Mus musculus Dppa4 Developmental pluripotency-associated protein 4

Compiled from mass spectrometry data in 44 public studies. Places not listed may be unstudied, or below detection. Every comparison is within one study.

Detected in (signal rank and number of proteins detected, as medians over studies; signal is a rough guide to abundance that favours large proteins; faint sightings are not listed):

• CGR8 cells — rank 1300 of 6000 (1 study)
• pluripotent stem cells — rank 1800 of 7000 (1 study)
• embryonic stem cells — rank 1700 of 4900 (24 studies, middle half 1200 to 2300)
• morula — rank 1800 of 4300 (2 studies, 1400 to 2100)
• gastruloids — rank 2300 of 5000 (1 study)
• blastocyst — rank 2200 of 4400 (3 studies, 2000 to 3000)
• late 2-cell embryo — rank 2900 of 5200 (2 studies, 2900 to 3000)
• hepatoma cells — rank 3900 of 8600 (1 study)
• ML-1 cells — rank 3800 of 7000 (1 study)
• MH22a cells — rank 3900 of 6300 (1 study)

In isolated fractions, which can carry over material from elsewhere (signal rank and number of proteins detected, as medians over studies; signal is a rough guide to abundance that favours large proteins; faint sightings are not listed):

• embryonic stem cells, mitotic chromosomes — rank 150 of 3100 (1 study)
• embryonic stem cells, nucleus — rank 320 of 4900 (2 studies, 240 to 390)
• embryonic stem cells, acid-extracted histones — rank 220 of 1200 (1 study)
• pluripotent stem cells, chromatin — rank 540 of 5600 (1 study)
• embryonic stem cells, chromatin — rank 460 of 3400 (6 studies, 140 to 710)
• early differentiated embryonic stem cells, chromatin — rank 860 of 4200 (1 study)

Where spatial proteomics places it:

• nuclear chromatin — E14TG2a cells
• chromatin — E14TG2a cells

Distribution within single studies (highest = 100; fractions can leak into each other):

• blastocyst 100, morula 70, 8-cell embryo 54, late 2-cell embryo 50, down to 4-cell embryo 38

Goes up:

• blastocysts from C57BL/6J female x PWK/PhJ male mice, cultured in vitro from 8-cell embryos vs full-grown oocytes of C57BL/6J female mice | blastocyst vs full-grown oocyte | quantified only in Blastocyst (n=2)
• mouse embryonic stem cells (E14TG2a) differentiated towards epiblast-like cells | 24 h of epiblast-like cell induction vs untreated | 2.3-fold (n=4)
• mouse embryonic stem cells (E14TG2a) differentiated towards epiblast-like cells | 48 h of epiblast-like cell induction vs untreated | 1.8-fold (n=4)
• mouse E14Tg2a embryonic stem cells | epiblast-like stem cells (72 h) vs 2iL ground state | 1.6-fold (n=3)
• mouse E14Tg2a embryonic stem cells | 2iL to serum/LIF for 1 day vs 2iL | 2.4-fold (n=3)
• mouse E14Tg2a embryonic stem cells | 2iL to serum/LIF for 3 days vs 2iL | 2-fold (n=3)
• mouse E14Tg2a embryonic stem cells | 2iL to serum/LIF for 7 days vs 2iL | 2.3-fold (n=3)
• mouse E14Tg2a embryonic stem cells | CHIR99021 only (PD0325901 withdrawn) for 1 day vs 2iL | 1.8-fold (n=3)
• mouse E14 embryonic stem cells | mTOR inhibitor (48 h) vs untreated | 1.5-fold (n=3)
• mouse MH22a hepatoma cells | tirapazamine-resistant subline (kept in 5 µM tirapazamine) vs parental line | 2.6-fold (n=3)
• neural stem cells differentiated in culture from mouse E14 embryonic stem cells | Mettl9 knockout vs wild type | quantified only in Mettl9 KO (n=3)

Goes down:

• single pre-implantation mouse embryos | mTOR inhibitor (5 days) vs normal E4.5 | 2.3-fold (n=4)
• mouse embryonic stem cell-derived gastruloids | 72 h vs 0 h | 3.4-fold (n=3)
• mouse embryonic stem cell-derived gastruloids | 96 h vs 0 h | 5.5-fold (n=3)
• mouse embryonic stem cell-derived gastruloids | 120 h vs 0 h | 4.7-fold (n=3)

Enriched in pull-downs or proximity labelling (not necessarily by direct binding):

• mitotic lysate pellet of metaphase-arrested mouse E14Tg2a embryonic stem cells | flow-sorted mitotic chromosomes vs mitotic lysate pellet | 12-fold (n=3)
• anti-FLAG pull-downs from crosslinked chromatin of mouse embryonic stem cells | Morc3-3xFLAG pull-down vs untagged control pull-down | quantified only in Morc3-FLAG (n=3)
• anti-FLAG pull-downs from crosslinked chromatin of mouse embryonic stem cells | wild-type Morc3-3xFLAG rescue pull-down vs untagged control pull-down | quantified only in Morc3 wt rescue (n=3)
• anti-FLAG pull-downs from nuclear extracts of mouse embryonic stem cells | Flag-SUZ12-L pull-down vs untagged Suz12 knockout | quantified only in SUZ12-L rescue (n=3)
• anti-FLAG pull-downs from nuclear extracts of mouse embryonic stem cells | Flag-SUZ12-S pull-down vs untagged Suz12 knockout | quantified only in SUZ12-S rescue (n=3)
• anti-KLF5 and control IgG immunoprecipitations from mouse trophoblast stem cells | KLF5 antibody pull-down vs IgG control | quantified only in TSC KLF5 (n=3)

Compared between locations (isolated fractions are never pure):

• FACS-sorted cells from mouse embryonic stem cell-derived gastruloids | BFP-positive vs reporter-negative cells | quantified only in BFP-positive (n=3)

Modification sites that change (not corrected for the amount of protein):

• S24 phosphorylation (Q8CCG4): mouse embryonic stem cells grown in SILAC medium | cisplatin (5 µM, 4 h) vs untreated | 6.9-fold higher (n=6)
• S24 phosphorylation (Q8CCG4): mouse embryonic stem cells grown in SILAC medium | etoposide (0.5 µM, 4 h) vs untreated | 9.2-fold higher (n=2)
• S24 phosphorylation (UID22511): Xrcc5 (Ku80) knockout mouse IB10 embryonic stem cells | 1 Gy X-rays vs unirradiated, 0.5 h after irradiation, in Xrcc5 (Ku80) knockout cells | 2.8-fold higher (n=4)